COX5A, Cytochrome c oxidase subunit 5A, mitochondrial, Macaca fascicularis

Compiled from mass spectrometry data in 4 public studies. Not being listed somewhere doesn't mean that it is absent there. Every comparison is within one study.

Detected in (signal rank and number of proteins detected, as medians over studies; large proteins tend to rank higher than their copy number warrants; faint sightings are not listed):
cerebral cortex  rank 480 of 5300 (1 study)
spinal cord  rank 590 of 5200 (1 study)
liver  rank 1600 of 4300 (1 study)
sperm  rank 1000 of 1500 (1 study)

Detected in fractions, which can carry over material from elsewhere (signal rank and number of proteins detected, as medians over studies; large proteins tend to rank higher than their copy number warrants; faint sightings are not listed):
cerebral cortex, synaptosomes  rank 200 of 7900 (1 study)

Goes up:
sperm of adult cynomolgus macaques | cryopreservation without AFP III vs fresh | 2× (n=3)